PELO, Protein pelota homolog in Gallus gallus

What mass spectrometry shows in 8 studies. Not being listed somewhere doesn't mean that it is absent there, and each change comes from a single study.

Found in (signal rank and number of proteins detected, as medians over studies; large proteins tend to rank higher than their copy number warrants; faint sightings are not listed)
• bursa of Fabricius (Gallus gallus with Reticuloendotheliosis virus)	#1500 of 5600 (1 study)
• embryonic fibroblasts	#1600 of 2300 (1 study)
• DT40 cells	#2500 of 5100 (2 studies, 2300 to 2600)
• brain	#2800 of 6300 (1 study)
• chondrogenic micromass culture	#2800 of 5900 (1 study)
• liver	#3400 of 5300 (1 study)

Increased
• day 15 vs day 1 of chondrogenic culture, in chondrogenic micromass cultures from chicken embryonic limb bud chondroprogenitor cells: 3.2-fold (n=3)
• day 6 vs day 1 of chondrogenic culture, in chondrogenic micromass cultures from chicken embryonic limb bud chondroprogenitor cells: 4-fold (n=3)

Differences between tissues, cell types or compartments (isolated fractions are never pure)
• migrasomes (collagen) vs cell body, in Gallus gallus embryo cells: 3.7-fold higher (n=3)
• migrasomes (trypsin) vs cell body, in Gallus gallus embryo cells: 3.5-fold higher (n=2)